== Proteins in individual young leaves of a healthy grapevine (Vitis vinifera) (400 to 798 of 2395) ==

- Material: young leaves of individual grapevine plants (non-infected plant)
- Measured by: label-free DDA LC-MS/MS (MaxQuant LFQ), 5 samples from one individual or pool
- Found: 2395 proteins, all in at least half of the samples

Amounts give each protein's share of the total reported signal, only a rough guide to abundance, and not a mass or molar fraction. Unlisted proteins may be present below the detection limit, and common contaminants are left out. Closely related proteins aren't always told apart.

Gene	Name	Share (ppm)	Seen in
VIT_09s0002g01620	Uncharacterized protein	180	5/5
VIT_06s0061g01340	2-carboxy-D-arabinitol-1-phosphatase	170	5/5
VIT_13s0019g02090	Thylakoid lumenal 15 kDa protein 1, chloroplastic	170	5/5
VIT_02s0012g02050	Plastid lipid-associated protein/fibrillin conserved domain-containing protein	170	5/5
VIT_18s0001g13430	Coatomer subunit alpha	170	5/5
VIT_03s0038g03270	non-specific serine/threonine protein kinase	170	5/5
VIT_01s0011g01960	Proteasome subunit alpha type	170	5/5
VIT_18s0001g02470	L-ascorbate peroxidase	170	5/5
VIT_11s0016g03440	lactoylglutathione lyase	170	5/5
VIT_11s0118g00810	Peptidyl-prolyl cis-trans isomerase	170	5/5
VIT_09s0002g04330	Small ribosomal subunit protein uS17c	170	5/5
VIT_01s0026g00220	aldehyde dehydrogenase (NAD(+))	170	5/5
VITISV_011364	40S ribosomal protein S7	170	5/5
VIT_09s0002g02340	Glyoxylate/succinic semialdehyde reductase 2, chloroplastic	170	5/5
VIT_14s0060g02430	PsbP C-terminal domain-containing protein	170	5/5
VIT_08s0007g01630	Tubulin beta chain	170	5/5
PFP-ALPHA	Pyrophosphate--fructose 6-phosphate 1-phosphotransferase subunit alpha	160	5/5
VIT_06s0004g08460	CBS domain-containing protein	160	5/5
VIT_15s0021g00500	Malic enzyme	160	5/5
VIT_11s0052g01030	Mitochondrial outer membrane protein porin 6	160	5/5
VIT_04s0023g00740	Thioredoxin domain-containing protein	160	5/5
VIT_10s0116g01480	dihydrolipoyllysine-residue succinyltransferase	160	5/5
VIT_06s0004g00480	Tubulin alpha chain	160	5/5
VITISV_039682	PsbP C-terminal domain-containing protein	160	5/5
VIT_08s0007g06390	enoyl-[acyl-carrier-protein] reductase (NADH)	160	5/5
VIT_12s0057g01200	Acetyl-CoA acetyltransferase, cytosolic 1	160	5/5
VIT_05s0094g00870	Large ribosomal subunit protein uL18 C-terminal eukaryotes domain-containing protein	160	5/5
VIT_16s0098g01580	Luminal-binding protein 5	160	5/5
VIT_07s0005g00180	AIG1-type G domain-containing protein	160	5/5
VIT_17s0000g06280	Geranylgeranyl diphosphate reductase, chloroplastic	160	5/5
VIT_09s0002g08260	CobW C-terminal domain-containing protein	160	5/5
VIT_16s0098g01540	Thylakoid lumenal 17.4 kDa protein, chloroplastic	150	5/5
VIT_18s0001g11140	Peptidase S9 prolyl oligopeptidase catalytic domain-containing protein	150	5/5
VIT_03s0088g01040	Aminotransferase class I/classII large domain-containing protein	150	5/5
VIT_15s0046g03670	Malic enzyme	150	5/5
VIT_03s0038g04210	non-specific serine/threonine protein kinase	150	5/5
VIT_00s0324g00070	Glycosyltransferase	150	5/5
L-IDH2	Enoyl reductase (ER) domain-containing protein	150	5/5
CCD4a	Carotenoid cleavage dioxygenase 4a	150	5/5
VIT_08s0058g00390	40S ribosomal protein S4	150	5/5
VIT_15s0048g00370	transketolase	150	5/5
VIT_08s0040g01700	Isocitrate dehydrogenase	150	5/5
VIT_15s0045g00630	Small ribosomal subunit protein uS15c	150	4/5
VIT_08s0040g00410	Proteasome subunit alpha type	150	5/5
VIT_06s0004g00360	Large ribosomal subunit protein uL4 C-terminal domain-containing protein	150	5/5
VIT_01s0026g01720	Single-stranded DNA-binding protein WHY1, chloroplastic	150	5/5
VIT_18s0089g01420	AB hydrolase-1 domain-containing protein	150	5/5
VIT_16s0050g01510	Protein SGT1-like B	150	5/5
VITISV_000603	40S ribosomal protein S7	150	5/5
VIT_18s0001g12290	Outer envelope pore protein 24, chloroplastic	140	5/5
VIT_09s0002g05600	ABC transporter domain-containing protein	140	5/5
VIT_06s0080g00940	cyanoalanine nitrilase	140	5/5
VIT_03s0063g02450	Coatomer subunit gamma	140	5/5
VIT_01s0127g00720	Carbonic anhydrase	140	5/5
VIT_15s0024g00390	Large ribosomal subunit protein uL3c	140	5/5
VIT_11s0016g05260	DUF3119 family protein	140	5/5
VITISV_011731	S-(hydroxymethyl)glutathione dehydrogenase	140	5/5
VIT_12s0028g03380	ADP/ATP translocase	140	5/5
VIT_14s0066g02550	Plasma membrane ATPase	140	5/5
VIT_04s0079g00600	Glutamate decarboxylase	140	5/5
VIT_06s0004g06140	Large ribosomal subunit protein uL4c	140	5/5
atpI	ATP synthase subunit a, chloroplastic	140	5/5
VIT_04s0008g06780	Glutathione peroxidase	140	5/5
VIT_03s0017g01760	Gamma aminobutyrate transaminase 3, chloroplastic	140	5/5
VIT_12s0028g01250	ATP-dependent Clp protease proteolytic subunit	140	5/5
VIT_02s0025g03600	Glutathione peroxidase	140	5/5
VIT_05s0094g01120	2-alkenal reductase [NAD(P)(+)]	130	5/5
VIT_05s0020g02540	Dienelactone hydrolase domain-containing protein	130	5/5
VIT_08s0105g00590	Chlorophyll synthase, chloroplastic	130	5/5
VIT_04s0008g02320	Coatomer subunit beta	130	5/5
CHI2/CHI1	Chalcone--flavanone isomerase 2	130	5/5
VIT_13s0156g00180	Citrate synthase	130	5/5
VIT_03s0063g02100	Dolichyl-diphosphooligosaccharide--protein glycosyltransferase 48 kDa subunit	130	5/5
VIT_07s0005g00290	UspA domain-containing protein	130	5/5
VITISV_040459	Peptidyl-prolyl cis-trans isomerase	130	5/5
g1	glucan endo-1,3-beta-D-glucosidase	130	5/5
VITISV_044041	coproporphyrinogen oxidase	130	5/5
VITISV_001355	AAA+ ATPase domain-containing protein	130	5/5
VIT_05s0077g02020	soluble epoxide hydrolase	130	5/5
VIT_13s0067g03800	Cytochrome c oxidase subunit 6b-1	130	5/5
VIT_12s0028g03130	26S proteasome non-ATPase regulatory subunit 2 homolog	130	5/5
VIT_03s0063g02420	Ras-related protein Rab7	130	5/5
VIT_03s0063g00370	Nitrite reductase 1	130	5/5
THI1-2	Thiamine thiazole synthase 2, chloroplastic	130	5/5
VIT_15s0021g02230	T-complex protein 1 subunit alpha	130	5/5
VIT_05s0077g02140	Uncharacterized protein	130	5/5
VITISV_007608	Adenosine kinase	130	5/5
VIT_07s0151g00090	Enoyl reductase (ER) domain-containing protein	130	5/5
VITISV_039858	60S ribosomal protein L3	130	5/5
VIT_09s0002g04680	Heat shock 70 kDa protein 14	120	5/5
VIT_19s0085g01030	Metacaspase-5	120	5/5
VIT_17s0000g08390	1-deoxy-D-xylulose-5-phosphate reductoisomerase	120	5/5
VIT_14s0060g00850	PsbP C-terminal domain-containing protein	120	5/5
VIT_14s0066g00950	Isocitrate dehydrogenase	120	5/5
VIT_19s0014g01640	Malate dehydrogenase	120	5/5
VIT_07s0005g00880	fumarate hydratase	120	5/5
VIT_00s0415g00030	Heat shock 70 kDa protein, mitochondrial	120	5/5
VIT_18s0001g02050	Protein TolB	120	5/5
VITISV_016119	Methylenetetrahydrofolate reductase	120	5/5
VIT_09s0002g01800	Acetyltransferase component of pyruvate dehydrogenase complex	120	5/5
VIT_08s0007g03250	GST N-terminal domain-containing protein	120	5/5
VIT_19s0014g02480	Probable bifunctional methylthioribulose-1-phosphate dehydratase/enolase-phosphatase E1 1	120	5/5
VIT_09s0002g02290	Beta-galactosidase	120	5/5
VIT_10s0042g00070	Proteasome subunit alpha type	120	5/5
VIT_19s0014g00070	all-trans-nonaprenyl-diphosphate synthase [geranylgeranyl-diphosphatespecific]	120	5/5
VIT_17s0000g05250	Uncharacterized protein	120	5/5
ACO1	1-aminocyclopropane-1-carboxylic acid oxidase 1	120	5/5
VIT_00s2086g00010	Fe2OG dioxygenase domain-containing protein	120	5/5
VIT_13s0067g03810	Cytochrome c oxidase subunit 6b-1	120	5/5
VIT_03s0063g01110	Probable N-acetyl-gamma-glutamyl-phosphate reductase, chloroplastic	120	5/5
VIT_07s0005g01460	Probable glutamyl endopeptidase, chloroplastic	120	5/5
VIT_19s0090g01320	Cell division protein FtsZ-like 1, chloroplastic	120	5/5
VIT_03s0063g02030	4-hydroxy-3-methylbut-2-enyl diphosphate reductase	120	5/5
VIT_17s0000g10280	Nucleoside diphosphate kinase	120	5/5
clpP	ATP-dependent Clp protease proteolytic subunit	120	5/5
VIT_16s0098g01630	Importin N-terminal domain-containing protein	120	5/5
VITISV_007438	Proteasome subunit alpha type	120	5/5
VIT_01s0010g02900	Proteasome subunit beta type	110	5/5
VIT_00s0391g00020	Haloacid dehalogenase-like hydrolase domain-containing protein	110	5/5
VIT_07s0031g02560	RCC1-like domain-containing protein	110	5/5
VIT_18s0001g10330	Subtilisin-like protease SBT1.9	110	5/5
VIT_06s0004g02330	assimilatory sulfite reductase (ferredoxin)	110	5/5
VIT_04s0008g01190	NAD-dependent epimerase/dehydratase domain-containing protein	110	5/5
VIT_05s0020g01170	TCTP domain-containing protein	110	5/5
VIT_05s0020g02770	DUF3700 domain-containing protein	110	5/5
PDC1	Pyruvate decarboxylase 1	110	5/5
PsaN	Putative photosystem I reaction center subunit N	110	5/5
VITISV_018440	NB-ARC domain-containing protein	110	3/5
VIT_14s0006g00350	Glutamine synthetase	110	5/5
VITISV_041925	Dienelactone hydrolase domain-containing protein	110	5/5
VIT_19s0027g00130	Translation initiation factor IF-2, chloroplastic	110	5/5
VIT_10s0003g03150	60S ribosomal protein L18a	110	5/5
VIT_09s0002g07500	AB hydrolase-1 domain-containing protein	110	5/5
40N03_150	Pyruvate kinase	110	5/5
VIT_18s0001g00690	glutathione transferase	110	5/5
VIT_08s0007g07180	Eukaryotic translation initiation factor 3 subunit C	110	5/5
VIT_18s0001g06330	14-3-3-like protein	110	5/5
VITISV_019712	acetate--CoA ligase	110	5/5
VIT_17s0000g04270	PPIase cyclophilin-type domain-containing protein	110	5/5
VIT_03s0063g02040	ResB-like domain-containing protein	110	5/5
VIT_05s0077g00690	Galactokinase	110	5/5
VIT_08s0007g08370	Small ribosomal subunit protein uS5	110	5/5
VIT_18s0001g02550	Delta-aminolevulinic acid dehydratase	110	5/5
VIT_08s0056g01690	Plastidal glycolate/glycerate translocator 1, chloroplastic	110	5/5
VIT_03s0038g03120	Isopropylmalate dehydrogenase-like domain-containing protein	110	5/5
VIT_01s0011g04350	Fructose-bisphosphate aldolase	110	5/5
VIT_08s0007g07460	CCT-theta	110	5/5
VIT_10s0003g04180	CSC1-like protein ERD4	100	5/5
VIT_14s0006g00630	GST N-terminal domain-containing protein	100	5/5
VIT_15s0046g01760	Reticulon-like protein	100	5/5
VIT_14s0108g01500	Clp R domain-containing protein	100	5/5
VIT_18s0001g00480	CCT-beta	100	5/5
VIT_04s0008g03010	aspartate--tRNA ligase	100	5/5
VIT_00s0313g00080	Kinesin motor domain-containing protein	100	5/5
VIT_06s0009g02790	dihydropyrimidinase	100	5/5
VIT_02s0025g00340	monodehydroascorbate reductase (NADH)	100	5/5
VITISV_033628	Fumarylacetoacetase	100	5/5
VIT_04s0008g02560	Protein kinase domain-containing protein	100	5/5
VIT_14s0060g00550	ATP citrate synthase	100	5/5
VIT_07s0005g01330	small monomeric GTPase	100	5/5
VITISV_005451	glutathione transferase	100	5/5
VIT_04s0044g01750	Thioredoxin reductase	100	5/5
VIT_15s0021g00920	ATP synthase subunit delta', mitochondrial	100	5/5
VITISV_035368	Ras-related protein RIC2	100	5/5
VIT_07s0031g00980	Bifunctional aspartate aminotransferase and glutamate/aspartate-prephenate aminotransferase	100	5/5
VIT_04s0023g01970	Glucose-6-phosphate 1-epimerase	99	5/5
VIT_05s0094g01550	Guanosine nucleotide diphosphate dissociation inhibitor	99	5/5
VIT_14s0081g00500	H15 domain-containing protein	98	5/5
VIT_17s0000g09840	Adenosylhomocysteinase	98	5/5
VIT_02s0025g00900	6-phosphogluconate dehydrogenase, decarboxylating	97	5/5
VIT_04s0023g01300	Xaa-Pro aminopeptidase	97	5/5
VITISV_027797	Lactoylglutathione lyase	97	5/5
VIT_16s0039g01680	phosphoenolpyruvate carboxykinase (ATP)	97	5/5
VIT_04s0008g01000	RNA helicase	97	5/5
VIT_16s0098g01200	Probable 6-phosphogluconolactonase	96	5/5
VIT_10s0116g01660	Lactoylglutathione lyase	96	5/5
VIT_07s0031g01560	Uncharacterized protein	96	5/5
VIT_06s0004g05870	Tubulin beta chain	96	5/5
VIT_01s0011g02280	Alanine--tRNA ligase	95	5/5
VIT_18s0001g14010	sulfate adenylyltransferase	95	5/5
VIT_18s0001g15360	PsbP C-terminal domain-containing protein	95	5/5
VIT_11s0149g00040	adenylate kinase	94	5/5
VIT_18s0001g12760	Proteasome subunit alpha type	94	5/5
VIT_08s0007g03160	signal-recognition-particle GTPase	94	5/5
VIT_18s0001g01490	Uncharacterized protein	94	5/5
VIT_13s0047g01160	60S ribosomal protein L13	94	5/5
rpl2-A	Large ribosomal subunit protein uL2cz/uL2cy	93	5/5
VIT_06s0004g01220	Plastid lipid-associated protein/fibrillin conserved domain-containing protein	93	5/5
VIT_05s0051g00720	acetyl-CoA C-acyltransferase	93	5/5
VIT_08s0007g07530	NADPH-dependent aldehyde reductase-like protein, chloroplastic	93	5/5
VIT_13s0084g00160	Uncharacterized protein	92	5/5
rps8	Small ribosomal subunit protein uS8c	92	5/5
VIT_16s0022g01460	Small ribosomal subunit protein uS10 domain-containing protein	92	5/5
VIT_03s0038g03440	Probable alanine--tRNA ligase, chloroplastic	91	5/5
VIT_08s0040g00320	non-reducing end alpha-L-arabinofuranosidase	91	5/5
VIT_07s0104g00410	Dienelactone hydrolase domain-containing protein	90	5/5
VITISV_008621	T-complex protein 1 subunit delta	90	5/5
VIT_16s0100g00350	ABC transporter B family member 28	90	5/5
VIT_12s0059g01810	Photosystem II repair protein PSB27-H1, chloroplastic	90	5/5
VIT_14s0060g01290	Calreticulin	90	5/5
VIT_11s0016g00770	Uncharacterized protein	90	4/5
VIT_00s0199g00150	Cyanobacterial aminoacyl-tRNA synthetase CAAD domain-containing protein	90	5/5
VIT_05s0124g00020	Isocitrate lyase	89	5/5
VITISV_035026	Pathogen-related protein	89	5/5
VIT_01s0026g00990	Pyruvate dehydrogenase E1 component subunit alpha	89	5/5
VITISV_033715	Triosephosphate isomerase, cytosolic	88	5/5
VITISV_040920	40S ribosomal protein S27	88	5/5
VIT_14s0108g01560	Alpha-1,4 glucan phosphorylase	87	5/5
VITISV_008875	Coatomer subunit delta	87	5/5
VIT_06s0004g02120	Dicarboxylate transporter 1, chloroplastic	86	5/5
VIT_11s0016g00900	aldehyde dehydrogenase (NAD(+))	86	5/5
VIT_10s0042g00950	Succinate--CoA ligase	85	5/5
VIT_09s0018g00290	Photosynthetic NDH subunit of subcomplex B 1, chloroplastic	85	5/5
VIT_14s0060g01930	Large ribosomal subunit protein uL15/eL18 domain-containing protein	85	5/5
VIT_06s0004g03190	Proteasome subunit beta	85	5/5
VIT_15s0048g00900	Proteasome subunit beta type	85	5/5
VIT_05s0020g04590	acylaminoacyl-peptidase	85	5/5
VIT_06s0004g04460	Membrane insertase YidC/Oxa/ALB C-terminal domain-containing protein	85	5/5
VIT_06s0004g04510	Heat shock cognate 70 kDa protein	84	5/5
VIT_14s0060g00900	DUF538 domain-containing protein	84	5/5
VIT_14s0060g02160	ATP-dependent Clp protease proteolytic subunit	84	5/5
VITISV_040294	NADP-dependent oxidoreductase domain-containing protein	84	5/5
VITISV_000975	4-coumarate--CoA ligase	84	5/5
VIT_18s0072g00160	Peroxidase	84	5/5
VIT_01s0011g00690	UDP-glucose 6-dehydrogenase	83	5/5
VIT_12s0028g02000	Phospholipase A1	83	5/5
VIT_09s0002g04360	Cyanobacterial aminoacyl-tRNA synthetase CAAD domain-containing protein	82	5/5
VIT_06s0004g06610	Peptidyl-prolyl cis-trans isomerase	81	5/5
VIT_02s0087g00490	Methanol O-anthraniloyltransferase	81	5/5
VIT_09s0002g00980	Proteasome subunit alpha type	80	5/5
VIT_16s0039g00690	G-patch domain-containing protein	80	5/5
VIT_18s0001g09890	D-3-phosphoglycerate dehydrogenase	80	5/5
VIT_10s0405g00030	Inositol-1-monophosphatase	80	5/5
VIT_19s0014g02840	3-deoxy-manno-octulosonate cytidylyltransferase	80	5/5
VITISV_017581	Sucrose-phosphate synthase	79	5/5
VIT_08s0007g03750	1,4-alpha-glucan branching enzyme	78	5/5
VITISV_036372	eRF1/Pelota-like N-terminal domain-containing protein	78	5/5
VITISV_028800	DUF3700 domain-containing protein	78	5/5
VIT_15s0048g01890	Peroxisomal membrane protein 11C	78	5/5
F3H	Naringenin,2-oxoglutarate 3-dioxygenase	77	5/5
VIT_00s0264g00030	Aconitate hydratase	77	5/5
VIT_00s0199g00170	cysteine desulfurase	77	5/5
SDH1	Shikimate dehydrogenase 1	77	5/5
VIT_03s0091g00160	Basic secretory protease	77	5/5
VIT_18s0001g07240	14-3-3 domain-containing protein	77	5/5
VIT_19s0177g00320	Chloroplastic lipocalin	77	5/5
VIT_03s0063g00610	Enoyl reductase (ER) domain-containing protein	76	5/5
VIT_08s0007g09010	S-formylglutathione hydrolase	76	5/5
VIT_15s0046g03520	Phosphomannomutase	76	5/5
VIT_09s0002g05950	Cytochrome c domain-containing protein	76	5/5
VIT_08s0058g01310	Elongation factor P	75	5/5
VIT_05s0049g01930	RRM domain-containing protein	75	5/5
VIT_17s0000g03870	Phosphatase PP2A regulatory subunit A/Splicing factor 3B subunit 1-like HEAT repeat domain-containing protein	75	5/5
psbF	Cytochrome b559 subunit beta	75	5/5
VIT_17s0000g09230	Plant intracellular Ras-group-related LRR protein 9	75	5/5
VIT_08s0032g00910	FAS1 domain-containing protein	75	5/5
VIT_15s0046g03030	C2 domain-containing protein	75	5/5
VIT_11s0016g04290	3-hydroxyisobutyryl-CoA hydrolase	75	5/5
VIT_06s0080g00550	RNA helicase	75	5/5
VIT_13s0019g03470	Eukaryotic translation initiation factor 3 subunit F	74	5/5
GSVIVT00034021001	Small ribosomal subunit protein uS2	74	5/5
VIT_14s0171g00430	Prohibitin	74	5/5
VIT_18s0001g00060	1,4-alpha-glucan branching enzyme	74	5/5
ndhH	NAD(P)H-quinone oxidoreductase subunit H, chloroplastic	74	5/5
VIT_10s0003g00990	pyruvate decarboxylase	73	5/5
VIT_17s0000g08890	Cell division cycle protein 48-like	73	5/5
VIT_06s0004g06130	ThiC-associated domain-containing protein	73	5/5
VIT_16s0050g00600	SLH domain-containing protein	73	5/5
VIT_05s0094g01390	Outer envelope pore protein 37, chloroplastic	73	5/5
VIT_14s0068g00500	UDP-glycosyltransferase 83A1	73	5/5
VITISV_028791	Alkyl transferase	73	5/5
VIT_10s0042g00200	Thioredoxin domain-containing protein	73	5/5
VIT_08s0007g00920	Tropinone reductase-like	73	5/5
VIT_10s0597g00030	Thioredoxin domain-containing protein	73	5/5
VIT_11s0016g02680	asparagine--tRNA ligase	72	5/5
VIT_13s0084g00110	ABC transporter domain-containing protein	72	5/5
VIT_03s0180g00260	Enoyl reductase (ER) domain-containing protein	72	5/5
VIT_19s0090g01210	peptidylprolyl isomerase	71	5/5
Gr	Glutathione reductase	71	5/5
VIT_09s0002g00340	alanine transaminase	71	5/5
rps7-A	Small ribosomal subunit protein uS7cz/uS7cy	71	5/5
VIT_08s0007g06520	Actin-97	71	5/5
VIT_14s0108g00460	Uncharacterized protein	71	5/5
VITISV_001956	KOW domain-containing protein	70	5/5
VIT_07s0005g02540	Protoporphyrinogen oxidase	70	5/5
VIT_10s0003g03090	NAD(P)-binding domain-containing protein	70	5/5
VIT_07s0104g01240	Protease Do-like PDZ domain-containing protein	70	5/5
VITISV_030148	C2 domain-containing protein	70	4/5
VIT_12s0035g01130	Elongation factor 1-gamma	70	5/5
VIT_03s0038g04490	diaminopimelate decarboxylase	69	5/5
VIT_07s0104g00600	Elongation factor Tu	69	5/5
VIT_00s0204g00220	ATP-dependent Clp protease proteolytic subunit	69	5/5
VIT_05s0094g00100	Peptidylprolyl isomerase	69	5/5
VIT_13s0158g00140	Sec16 Sec23-binding domain-containing protein	69	5/5
VITISV_030422	40S ribosomal protein S28	68	5/5
VIT_12s0057g01020	FAS1 domain-containing protein	68	5/5
cob2	Cytochrome b	68	5/5
VITISV_037862	leucine--tRNA ligase	68	5/5
VIT_01s0010g03790	Nuclear transport factor 2 domain-containing protein	67	5/5
VIT_05s0077g01210	dihydrolipoyl dehydrogenase	67	5/5
VIT_19s0014g04710	MORF/ORRM1/DAG-like MORF domain-containing protein	67	5/5
hppA	Uncharacterized protein	67	5/5
VIT_02s0012g00100	60S ribosomal protein L37a	66	5/5
VIT_08s0007g03610	monodehydroascorbate reductase (NADH)	66	5/5
VITISV_014840	Ras-related protein RABH1b	66	5/5
VIT_01s0011g05180	Bet v I/Major latex protein domain-containing protein	66	5/5
VIT_19s0014g03330	PPIase cyclophilin-type domain-containing protein	65	5/5
VIT_04s0210g00180	Isopropylmalate dehydrogenase-like domain-containing protein	65	5/5
VIT_16s0050g00850	C2 domain-containing protein	65	5/5
VIT_05s0077g02290	60S ribosomal protein L22-2	65	5/5
VITISV_024946	Calcium-transporting ATPase	65	5/5
VIT_04s0008g07070	Eukaryotic translation initiation factor 3 subunit B	65	5/5
VIT_06s0004g01450	Lipoxygenase	65	5/5
VIT_18s0041g01360	Protein TIC 40, chloroplastic	65	5/5
VIT_18s0001g10780	Succinate dehydrogenase subunit 5, mitochondrial	65	5/5
VIT_15s0046g03340	acetyl-CoA carboxytransferase	64	5/5
VIT_03s0091g00700	ATP-dependent Clp protease proteolytic subunit	64	5/5
VIT_07s0151g01000	Uncharacterized protein	64	5/5
VIT_17s0000g08660	anthranilate phosphoribosyltransferase	64	5/5
VIT_14s0128g00750	Xaa-Pro aminopeptidase P	64	5/5
VIT_12s0057g01240	indole-3-glycerol-phosphate synthase	64	5/5
VIT_08s0056g01420	polyribonucleotide nucleotidyltransferase	64	5/5
VIT_17s0053g00620	Nascent polypeptide-associated complex subunit beta	64	5/5
VIT_16s0050g00750	Short-chain dehydrogenase TIC 32, chloroplastic	64	5/5
VIT_11s0016g04690	Heme-binding-like protein, chloroplastic	64	5/5
VIT_11s0016g05570	Maintenance of Photosystem II under High light 2 C-terminal domain-containing protein	63	5/5
VIT_10s0116g01650	adenylyl-sulfate reductase (glutathione)	63	5/5
VIT_18s0001g05720	14-3-3 domain-containing protein	63	5/5
VIT_01s0026g01340	Glutathione S-transferase	63	5/5
VIT_18s0001g10820	26S proteasome non-ATPase regulatory subunit 14-like	63	5/5
VIT_00s0838g00020	Small ribosomal subunit protein uS5 C-terminal domain-containing protein	63	5/5
VITISV_003948	NAD-dependent epimerase/dehydratase domain-containing protein	63	4/5
VIT_16s0022g00670	Beta-fructofuranosidase	63	5/5
VIT_13s0067g00900	Phosphoinositide phospholipase C	63	5/5
VIT_13s0019g01090	Triosephosphate isomerase, cytosolic	63	5/5
VIT_06s0004g02380	NAD-dependent epimerase/dehydratase domain-containing protein	63	5/5
VIT_07s0031g01150	Peptidylprolyl isomerase	63	5/5
VIT_13s0156g00120	EF-hand domain-containing protein	63	5/5
VIT_13s0019g04370	phosphoglucomutase (alpha-D-glucose-1,6-bisphosphate-dependent)	62	5/5
VIT_11s0065g00320	Proteasome subunit beta type	62	5/5
VIT_03s0038g00970	Dynamin-related protein 3A	62	5/5
VIT_01s0011g06630	Eukaryotic translation initiation factor 3 subunit I	62	5/5
VIT_16s0022g01770	phosphopyruvate hydratase	62	5/5
CYN	Cyanate hydratase	62	5/5
VIT_00s0225g00020	Large ribosomal subunit protein uL15/eL18 domain-containing protein	62	5/5
VITISV_001979	Alpha/beta hydrolase fold-3 domain-containing protein	62	5/5
VIT_04s0023g03120	Histone H3.3	62	5/5
VIT_11s0037g01130	Tetraspanin-8	62	5/5
VIT_14s0006g02720	Plastid hexose transporter	62	5/5
VIT_10s0003g01360	Oryzain alpha chain	62	5/5
VIT_07s0104g00420	Dienelactone hydrolase domain-containing protein	62	5/5
VIT_11s0037g00520	Translation initiation factor IF-3	61	5/5
VIT_16s0039g01860	RRM domain-containing protein	61	5/5
VIT_08s0007g08540	magnesium chelatase	61	5/5
VIT_14s0030g01620	40S ribosomal protein S24	61	5/5
VIT_07s0005g02610	Protein translocase subunit SecA	61	5/5
VIT_05s0029g00440	RRM domain-containing protein	61	5/5
VIT_00s0615g00030	mannitol dehydrogenase	61	5/5
VIT_14s0006g03230	14-3-3 protein 4	61	5/5
VITISV_034303	Pectinesterase	61	4/5
VIT_05s0102g00710	fructokinase	61	5/5
TIP2	Aquaporin TIP2	60	5/5
VIT_08s0007g06190	TBCC domain-containing protein 1	60	5/5
VIT_07s0005g04440	NAD-dependent epimerase/dehydratase domain-containing protein	60	5/5
VIT_02s0012g01420	RRM domain-containing protein	60	5/5
VIT_17s0000g01240	Gamma carbonic anhydrase-like 2, mitochondrial	60	5/5
VIT_06s0061g00770	Large ribosomal subunit protein bL9c	59	5/5
VIT_04s0008g05990	threonine synthase	59	5/5
VIT_06s0004g04470	Heat shock cognate 70 kDa protein	59	5/5
VIT_12s0142g00610	Citrate synthase	59	5/5
VIT_05s0020g01540	type I protein arginine methyltransferase	59	3/5
VIT_00s0616g00020	50S ribosomal protein L19, chloroplastic	59	5/5
VIT_14s0066g00450	Altered inheritance of mitochondria protein 32	58	5/5
VIT_05s0062g01080	Eukaryotic translation initiation factor 3 subunit H	58	5/5
VIT_02s0154g00080	Monocopper oxidase-like protein SKU5	58	5/5
VIT_19s0014g03160	NADPH-protochlorophyllide oxidoreductase	58	5/5
VIT_03s0038g00880	Amidophosphoribosyltransferase	58	5/5
VITISV_010073	60S acidic ribosomal protein P3	58	5/5
VIT_07s0031g00050	Uncharacterized protein	58	5/5
VIT_07s0031g02750	CBS domain-containing protein CBSCBSPB3	57	5/5
VIT_10s0116g01730	starch synthase	57	5/5
VIT_00s0283g00020	Ribonuclease	57	5/5
VITISV_038955	dihydropyrimidine dehydrogenase (NADP(+))	57	5/5
VIT_03s0038g02300	Proteasome subunit alpha type	57	5/5
VIT_18s0001g02260	Proteasome subunit beta type	57	5/5
VIT_15s0048g02500	Protein curvature thylakoid 1B, chloroplastic	57	5/5
VITISV_039944	Transmembrane protein	57	5/5
VIT_08s0032g01180	RRM domain-containing protein	56	5/5
ANR	Anthocyanidin reductase ((2S)-flavan-3-ol-forming)	56	5/5
VIT_17s0000g06980	40S ribosomal protein S19-3	56	5/5
ndhK	NAD(P)H-quinone oxidoreductase subunit K, chloroplastic	56	5/5
VIT_13s0019g00520	Ras-related protein RABE1c	56	5/5
VIT_11s0016g01070	Thiol protease aleurain-like	56	5/5
VIT_01s0011g00730	Alpha-1,4 glucan phosphorylase	56	5/5
VIT_00s0324g00040	Chaperone protein dnaJ A6, chloroplastic	56	5/5
GDH	L-galactose dehydrogenase	56	5/5
ssuB	Uncharacterized protein	56	4/5
VIT_01s0011g03450	Alpha-xylosidase 1	56	5/5
VIT_11s0052g00670	HP domain-containing protein	56	5/5